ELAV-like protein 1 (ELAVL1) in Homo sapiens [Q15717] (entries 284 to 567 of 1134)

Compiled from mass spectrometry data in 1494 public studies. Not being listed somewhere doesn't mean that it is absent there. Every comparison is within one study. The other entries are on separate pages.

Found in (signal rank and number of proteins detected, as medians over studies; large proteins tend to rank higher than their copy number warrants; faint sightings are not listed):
* breast tumor | rank 420 of 3200 (9 studies, middle half 350 to 520)
* endothelial colony forming cells | rank 670 of 8300 (1 study)
* AML blasts | rank 560 of 5800 (2 studies, 510 to 620)
* HL-60 cells | rank 500 of 4600 (6 studies, 180 to 2000)
* astrocytes | rank 470 of 4000 (3 studies, 380 to 550)
* LS174T cells | rank 510 of 4700 (2 studies, 360 to 650)
* dermal lymphatic endothelial cells | rank 500 of 4600 (1 study)
* IMR-90 cells | rank 640 of 7500 (1 study)
* AC16 cells (Homo sapiens with Severe acute respiratory syndrome coronavirus 2) | rank 490 of 4400 (1 study)
* astrocytes (Homo sapiens with Severe acute respiratory syndrome coronavirus 2) | rank 560 of 5600 (1 study)
* pancreatic duct-like organoids | rank 540 of 5200 (2 studies, 520 to 560)
* C1R cells | rank 360 of 2200 (1 study)
* SK-OV-3 cells | rank 500 of 4400 (4 studies, 430 to 620)
* HCT116 cells | rank 560 of 5400 (31 studies, middle half 350 to 700)
* Panc-1 cells | rank 580 of 5900 (7 studies, 360 to 1400)
* epidermal keratinocytes | rank 440 of 3400 (2 studies, 320 to 570)
* cortical organoids | rank 530 of 4800 (5 studies, 290 to 680)
* NCI-H1650 cells | rank 440 of 3300 (1 study)
* amniotic fluid cells | rank 400 of 2700 (1 study)
* MUTZ-3 cells | rank 500 of 4200 (1 study)
* HGEK-16 gingival keratinocytes (Homo sapiens with Aggregatibacter aphrophilus) | rank 440 of 3300 (1 study)
* HK-2 cells (Homo sapiens with Severe acute respiratory syndrome coronavirus 2) | rank 510 of 4300 (1 study)
* iPSC-derived cardiomyocytes | rank 520 of 4600 (8 studies, middle half 290 to 650)
* iPSC-derived midbrain dopaminergic neurons | rank 640 of 6800 (2 studies, 360 to 920)
* peripheral blood mononuclear cells | rank 600 of 5900 (5 studies, 230 to 790)
* DLD-1 cells | rank 500 of 4200 (8 studies, middle half 420 to 600)
* tonsil | rank 550 of 5000 (1 study)
* pelvis bone marrow | rank 580 of 5500 (1 study)
* CD34+ bone marrow cells | rank 500 of 4100 (1 study)
* H226 cells | rank 440 of 3100 (1 study)
* SeAx cells | rank 460 of 3500 (1 study)
* Huh7 cells (Homo sapiens with SARS coronavirus) | rank 630 of 6500 (1 study)
* Purkinje cells | rank 460 of 3400 (1 study)
* H1975 cells | rank 430 of 3000 (1 study)
* colon organoids | rank 460 of 3300 (3 studies, 320 to 1700)
* olfactory neuroepithelial cells | rank 430 of 2900 (1 study)
* Huh1 cells | rank 610 of 5900 (2 studies, 490 to 740)
* RPMI-8226 cells | rank 560 of 4900 (3 studies, 390 to 680)
* bone marrow stromal stem cells | rank 490 of 3700 (1 study)
* U251 cells | rank 590 of 5400 (3 studies, 280 to 660)
* VM-Cub-1 cells | rank 400 of 2400 (1 study)
* HPNE cells | rank 570 of 4900 (1 study)
* dorsal subventricular zone | rank 230 of 770 (1 study)
* peripheral blood AML blasts | rank 600 of 5500 (1 study)
* NIH:OVCAR-3 cells | rank 570 of 4900 (1 study)
* SK-N-SH cells (Homo sapiens with Severe acute respiratory syndrome coronavirus 2) | rank 560 of 4600 (1 study)
* skin dermal-epidermal junction | rank 250 of 920 (1 study)
* N/TERT keratinocytes | rank 560 of 4700 (1 study)
* LNCaP cells | rank 580 of 5000 (8 studies, middle half 440 to 770)
* Huh7 cells (Homo sapiens with MERS coronavirus) | rank 680 of 6900 (1 study)
* CD3+ T cells | rank 460 of 3100 (1 study)
* HFFF2 cells (Homo sapiens with Human betaherpesvirus 5) | rank 680 of 6800 (1 study)
* HepAD38 cells | rank 550 of 4400 (1 study)
* iPSC-derived cortical neurons | rank 610 of 5500 (2 studies, 190 to 1000)
* NCH82 cells | rank 420 of 2600 (1 study)
* U-87 MG cells | rank 590 of 5200 (4 studies, 540 to 1200)
* frontal lobe | rank 450 of 3000 (1 study)
* Caco-2 cells | rank 600 of 5200 (5 studies, 450 to 3400)
* umbilical cord blood | rank 390 of 2200 (1 study)
* transplanted colon organoids | rank 570 of 4700 (1 study)
* A549 cells (Homo sapiens with Human adenovirus C serotype 5) | rank 630 of 5600 (1 study)
* Caco-2 cells (Homo sapiens with Severe acute respiratory syndrome coronavirus 2) | rank 600 of 5100 (4 studies, 580 to 1200)
* RCC4 cells | rank 670 of 6300 (1 study)
* H1688 cells | rank 390 of 2200 (1 study)
* endometrial organoids | rank 270 of 1100 (1 study)
* bladder cancer cell lines | rank 590 of 4900 (1 study)
* 2102Ep cells | rank 480 of 3200 (1 study)
* breast cell lines | rank 410 of 2300 (1 study)
* MO3.13 cells | rank 360 of 1800 (4 studies, 260 to 450)
* CD4+CCR6+ T cells | rank 600 of 5000 (1 study)
* HGEK-16 gingival keratinocytes (Homo sapiens with Aggregatibacter aphrophilus with Aggregatibacter actinomycetemcomitans) | rank 490 of 3300 (1 study)
* lung alveoli | rank 350 of 1700 (1 study)
* pericytes | rank 690 of 6500 (1 study)
* SW480 and SW620 cells | rank 520 of 3700 (1 study)
* DKFZ-BT66 cells | rank 650 of 5700 (1 study)
* iPSC-derived myoblasts | rank 650 of 5700 (1 study)
* HEK293A cells | rank 570 of 4400 (1 study)
* hCMEC/D3 cells | rank 640 of 5500 (2 studies, 380 to 900)
* T47D cells | rank 560 of 4300 (8 studies, middle half 410 to 830)
* liver metastasis | rank 720 of 7000 (1 study)
* fibroblasts | rank 660 of 5700 (6 studies, 320 to 2400)
* MAST109 cells | rank 810 of 8700 (1 study)
* WPMY-1 cells | rank 480 of 3100 (1 study)
* OE19 cells | rank 500 of 3200 (1 study)
* A673 cells | rank 670 of 5900 (2 studies, 600 to 740)
* cerebellar white matter | rank 260 of 890 (1 study)
* NT2-D1 cells | rank 610 of 4800 (1 study)
* skin-derived mast cells | rank 560 of 4100 (1 study)
* RPE1 cells | rank 490 of 3000 (5 studies, 460 to 1200)
* Ishikawa cells | rank 650 of 5400 (2 studies, 520 to 780)
* regulatory T cells | rank 500 of 3100 (1 study)
* nasal epithelium ALI culture | rank 580 of 4300 (1 study)
* nasal epithelium ALI culture (Homo sapiens with Severe acute respiratory syndrome coronavirus 2) | rank 590 of 4300 (1 study)
* hTERT RPE-1 cells | rank 760 of 7100 (3 studies, 440 to 880)
* LN-229 cells | rank 480 of 2900 (1 study)
* LN-18 cells | rank 430 of 2300 (1 study)
* AGS cells | rank 660 of 5300 (3 studies, 340 to 680)
* maternal-fetal contact region | rank 320 of 1200 (1 study)
* A549 cells (Homo sapiens with Severe acute respiratory syndrome coronavirus 2) | rank 580 of 4100 (4 studies, 430 to 810)
* triple-negative breast cancer cells | rank 440 of 2300 (1 study)
* PL45 cells | rank 460 of 2500 (1 study)
* KGN cells | rank 580 of 4100 (3 studies, 480 to 810)
* iPSC-derived endothelial cells | rank 750 of 6700 (1 study)
* DKFZ-BT40 cells | rank 690 of 5600 (1 study)
* 1BR3-hTERT cells | rank 790 of 7400 (1 study)
* THP-1 macrophages | rank 640 of 4800 (10 studies, middle half 630 to 1200)
* SU-DIPGXIII cells | rank 470 of 2600 (1 study)
* metastatic tumor | rank 420 of 2100 (1 study)
* SW1463 cells | rank 860 of 8600 (1 study)
* A549 cells (Homo sapiens with Influenza B virus) | rank 670 of 5300 (1 study)
* HGEK-16 gingival keratinocytes (Homo sapiens with Aggregatibacter actinomycetemcomitans) | rank 530 of 3300 (1 study)
* LS1034 cells | rank 820 of 7900 (1 study)
* HMC3 cells | rank 830 of 8100 (2 studies, 460 to 1200)
* microglia | rank 790 of 7200 (1 study)
* A549-ACE2 cells | rank 700 of 5700 (3 studies, 510 to 720)
* 92-1 cells | rank 510 of 2900 (1 study)
* nasal mucosa | rank 590 of 4000 (1 study)
* HD-MB03 cells | rank 620 of 4300 (2 studies, 320 to 910)
* A549-ACE2 cells (Homo sapiens with Severe acute respiratory syndrome coronavirus 2) | rank 710 of 5700 (3 studies, 500 to 720)
* MDA-MB-468 cells | rank 740 of 6200 (4 studies, 540 to 1300)
* lymphoma cell lines | rank 900 of 9100 (1 study)
* trophectoderm stem cells | rank 520 of 3000 (1 study)
* iPSC-derived skeletal muscle cells | rank 320 of 1200 (1 study)
* vertebra | rank 720 of 5700 (1 study)
* ovarian carcinoma | rank 630 of 4400 (1 study)
* NB1 cells | rank 860 of 8300 (2 studies, 630 to 1100)
* BT12 cells | rank 460 of 2400 (1 study)
* SK-MEL-239 cells | rank 650 of 4700 (1 study)
* prostate tumor xenograft | rank 370 of 1500 (1 study)
* glioblastoma tumor | rank 530 of 3100 (1 study)
* articular chondrocytes | rank 810 of 7200 (1 study)
* HUVEC | rank 740 of 6000 (7 studies, 470 to 1400)
* A549 cells | rank 750 of 6200 (29 studies, middle half 660 to 990)
* proximal tubular epithelial cells | rank 760 of 6400 (1 study)
* KCNR cells | rank 900 of 8700 (1 study)
* B-ALL cells | rank 410 of 1800 (1 study)
* Mast97 cells | rank 900 of 8700 (1 study)
* granulosa cells | rank 610 of 4000 (4 studies, 500 to 900)
* MCF7 cells | rank 620 of 4200 (37 studies, middle half 460 to 860)
* OVSAHO cells | rank 680 of 5000 (1 study)
* mature scar | rank 360 of 1400 (1 study)
* SCC13 cells | rank 640 of 4400 (1 study)
* CD8+ T cells | rank 500 of 2600 (3 studies, 410 to 500)
* epithelium overlying fibroblastic foci | rank 490 of 2500 (1 study)
* UPMM3 cells | rank 550 of 3200 (1 study)
* BT-20 cells | rank 760 of 6000 (2 studies, 620 to 890)
* HFF-1 cells | rank 670 of 4700 (4 studies, 530 to 860)
* cardiac organoids | rank 710 of 5200 (2 studies, 650 to 770)
* adipose-derived stem cells | rank 540 of 3100 (1 study)
* embryoid bodies | rank 830 of 7200 (1 study)
* conventional CD4+ T cells | rank 540 of 3000 (1 study)
* SCC-25 cells | rank 560 of 3300 (1 study)
* bronchial epithelial cells | rank 590 of 3600 (2 studies, 390 to 800)
* subplate | rank 280 of 830 (1 study)
* iPSC-derived neural cells | rank 900 of 8300 (1 study)
* SF188 cells | rank 520 of 2800 (1 study)
* kidney tubular epithelial cells | rank 950 of 9200 (1 study)
* IMR-32 cells | rank 560 of 3200 (1 study)
* hepatic stellate cells | rank 790 of 6400 (1 study)
* Hep3B2.1-7 cells | rank 800 of 6600 (1 study)
* SNU-387 cells | rank 790 of 6300 (2 studies, 420 to 1200)
* OVCAR-8 cells | rank 770 of 6000 (3 studies, 320 to 870)
* midbrain organoids | rank 660 of 4400 (2 studies, 320 to 990)
* craniopharyngioma | rank 600 of 3600 (1 study)
* coronary artery smooth muscle cells | rank 600 of 3600 (2 studies, 440 to 750)
* endothelial cells | rank 520 of 2700 (2 studies, 310 to 720)
* LX-2 cells | rank 860 of 7300 (2 studies, 720 to 990)
* bronchial epithelial cells (Homo sapiens with Severe acute respiratory syndrome-related coronavirus) | rank 740 of 5400 (1 study)
* A549-ACE2 cells (Homo sapiens with Severe acute respiratory syndrome-related coronavirus) | rank 760 of 5700 (1 study)
* Patu-T cells | rank 530 of 2800 (1 study)
* lung tumor | rank 700 of 4700 (5 studies, 580 to 1200)
* K029A cells | rank 830 of 6600 (1 study)
* epithelial cells | rank 540 of 2900 (1 study)
* GAMG cells | rank 850 of 7000 (2 studies, 600 to 1100)
* HCA2 fibroblasts | rank 450 of 2000 (1 study)
* H1792 cells | rank 550 of 2900 (1 study)
* OMM2.5 cells | rank 590 of 3400 (1 study)
* HFE cells | rank 420 of 1700 (1 study)
* OCI-Ly1 cells | rank 920 of 7900 (1 study)
* glioblastoma | rank 620 of 3600 (7 studies, 210 to 920)
* UPMD2 cells | rank 580 of 3200 (1 study)
* UMRC-2 cells | rank 510 of 2400 (1 study)
* HaCaT cells (Homo sapiens with Human alphaherpesvirus 1) | rank 790 of 5800 (1 study)
* WM-266-4 cells | rank 520 of 2500 (1 study)
* KURAMOCHI cells | rank 740 of 5100 (1 study)
* BT-549 cells | rank 800 of 5900 (4 studies, 300 to 1100)
* pancreatic stellate cells | rank 680 of 4200 (1 study)
* AMO-1 cells | rank 660 of 3900 (2 studies, 620 to 690)
* HCC1937 cells | rank 670 of 4100 (1 study)
* gingival epithelial cells | rank 360 of 1100 (1 study)
* intrahepatic cholangiocarcinoma cell lines | rank 540 of 2700 (1 study)
* EBC-1 cells | rank 750 of 5000 (2 studies, 620 to 870)
* RKO cells | rank 800 of 5600 (8 studies, middle half 750 to 900)
* stem cell-derived cardiomyocyte aggregates | rank 670 of 4000 (1 study)
* SK-HEP-1 cells | rank 640 of 3600 (1 study)
* A431/CCKBR cells | rank 640 of 3500 (1 study)
* trophoblast stem cells | rank 780 of 5200 (2 studies, 580 to 970)
* MRC-5 cells | rank 640 of 3500 (3 studies, 560 to 1900)
* SNU-423 cells | rank 880 of 6600 (1 study)
* U2OS cells | rank 760 of 5000 (19 studies, middle half 540 to 960)
* pericytes (Homo sapiens with Severe acute respiratory syndrome coronavirus 2) | rank 870 of 6500 (1 study)
* monocyte-derived mature dendritic cells | rank 680 of 3900 (1 study)
* Huh-7 Lunet cells | rank 560 of 2700 (1 study)
* pericytes (Homo sapiens with Human immunodeficiency virus 1 with Severe acute respiratory syndrome coronavirus 2) | rank 880 of 6500 (1 study)
* OCI cells | rank 580 of 2900 (1 study)
* KM12L4a cells | rank 820 of 5600 (1 study)
* NALM-6 cells | rank 990 of 8100 (1 study)
* jejunal mucosa | rank 880 of 6400 (1 study)
* urothelial tumor cells | rank 670 of 3700 (1 study)
* JSQ-3 cells | rank 630 of 3300 (1 study)
* mature monocyte-derived dendritic cells | rank 680 of 3800 (1 study)
* pelvis | rank 810 of 5400 (1 study)
* gingival fibroblasts (Homo sapiens with Human alphaherpesvirus 1) | rank 790 of 5200 (1 study)
* iPSC-derived neural stem cells | rank 430 of 1500 (1 study)
* BeWo b30 cells | rank 700 of 4000 (1 study)
* Ewing sarcoma xenograft tumors (Homo sapiens with Mus musculus) | rank 820 of 5600 (1 study)
* KMS-34 cells | rank 750 of 4700 (1 study)
* bronchial epithelial cells (Homo sapiens with Severe acute respiratory syndrome coronavirus 2) | rank 810 of 5400 (1 study)
* LM3 cells | rank 800 of 5300 (1 study)
* NCI-H838 cells | rank 620 of 3100 (1 study)
* pancreatic β-like cell spheroids | rank 540 of 2400 (1 study)
* breast lobules | rank 330 of 900 (1 study)
* exocrine pancreas | rank 850 of 5800 (2 studies, 830 to 860)
* embryo | rank 380 of 1200 (1 study)
* mature monocyte-derived dendritic cells (Homo sapiens with human herpesvirus 1) | rank 690 of 3800 (1 study)
* monocyte-derived mature dendritic cells (Homo sapiens with Human alphaherpesvirus 1) | rank 700 of 3900 (1 study)
* HepaRG cells | rank 530 of 2200 (1 study)
* dermal fibroblasts | rank 820 of 5300 (10 studies, middle half 540 to 1300)
* BT-474 cells | rank 860 of 5800 (4 studies, 210 to 1700)
* Huh7 cells (Homo sapiens with Dengue virus) | rank 480 of 1800 (1 study)
* ovary | rank 680 of 3600 (2 studies, 540 to 820)
* ovarian tumor | rank 970 of 7300 (3 studies, 380 to 1000)
* keratinocytes | rank 720 of 4000 (5 studies, 380 to 1200)
* tumor | rank 900 of 6200 (1 study)
* fibroblastic foci | rank 510 of 2000 (2 studies, 340 to 680)
* myoblasts (Homo sapiens with Zika virus) | rank 650 of 3300 (1 study)
* T2 cells | rank 780 of 4700 (1 study)
* MKN cells | rank 540 of 2200 (1 study)
* MCF10A cells | rank 670 of 3400 (11 studies, middle half 560 to 750)
* coronary artery endothelial cells | rank 720 of 3900 (4 studies, 500 to 910)
* OKF6/TERT1 cells | rank 750 of 4100 (1 study)
* H4 neuroglioma cells | rank 680 of 3500 (1 study)
* iPSC-derived neural stem cells (Homo sapiens with Zika virus) | rank 450 of 1500 (1 study)
* monocytes | rank 630 of 2900 (4 studies, 500 to 720)
* CaOV3 cells | rank 830 of 5000 (1 study)
* choroid plexus organoids | rank 930 of 6300 (1 study)
* GP2d cells | rank 920 of 6200 (1 study)
* ReN-derived astrocytes | rank 560 of 2300 (1 study)
* HaCaT cells | rank 560 of 2300 (10 studies, middle half 340 to 620)
* C-33 A cells | rank 430 of 1400 (1 study)
* A-498 cells | rank 1000 of 7400 (1 study)
* skin fibroblasts | rank 740 of 3900 (8 studies, middle half 590 to 880)
* pancreatic neuroendocrine neoplasm | rank 990 of 7000 (1 study)
* SUIT-2 cells | rank 590 of 2500 (1 study)
* iPS cells | rank 690 of 3400 (5 studies, 600 to 820)
* iPSC-derived neural stem cells (Homo sapiens with Dengue virus) | rank 460 of 1500 (1 study)
* SK-BR-3 cells | rank 890 of 5600 (3 studies, 860 to 1500)
* 786-O cells | rank 520 of 1900 (2 studies, 480 to 560)
* colorectal tumor | rank 760 of 4000 (5 studies, 510 to 1200)
* CHP-212 cells | rank 530 of 1900 (1 study)
* BEAS-2B cells | rank 610 of 2500 (3 studies, 300 to 640)
* cerebellum | rank 740 of 3700 (4 studies, 720 to 1000)
* esophagus | rank 820 of 4600 (4 studies, 630 to 1200)
* testis | rank 750 of 3900 (2 studies, 720 to 790)
* fibroblasts (Homo sapiens with Human betaherpesvirus 5) | rank 1000 of 6900 (1 study)
* A549-hACE2 cells (Homo sapiens with Severe acute respiratory syndrome coronavirus 2) | rank 1000 of 6700 (1 study)
* internal thoracic artery endothelial cells | rank 670 of 3000 (1 study)
* QBI-293 cells | rank 1000 of 7000 (1 study)
* low-density neutrophils | rank 700 of 3200 (1 study)
* monocytes (Homo sapiens with Zika virus) | rank 660 of 2800 (1 study)
* luminal progenitor cells | rank 940 of 5800 (1 study)
* MDA-MB-415 cells | rank 780 of 4000 (1 study)
* Huh7 xenograft tumor (Homo sapiens with Mus musculus) | rank 820 of 4400 (1 study)
* bone marrow mesenchymal stem cells | rank 780 of 4000 (3 studies, 710 to 1400)
* mesangial cells | rank 1000 of 6800 (1 study)
* AsPC-1 cells | rank 780 of 4000 (3 studies, 590 to 890)
* motor cortex | rank 690 of 3000 (1 study)
* HCT-15 cells | rank 950 of 5900 (2 studies, 340 to 1600)
* mesenchymal stem cells | rank 890 of 5100 (4 studies, 700 to 2200)
* fibroblasts (Homo sapiens with human cytomegalovirus) | rank 1000 of 6600 (1 study)
* A549-hACE2 cells | rank 1000 of 6700 (1 study)
* RERF-LC-KJ cells | rank 720 of 3300 (1 study)
* ARPE-19 cells | rank 1000 of 6600 (2 studies, 670 to 1400)
* RC-K8 cells | rank 1100 of 7800 (1 study)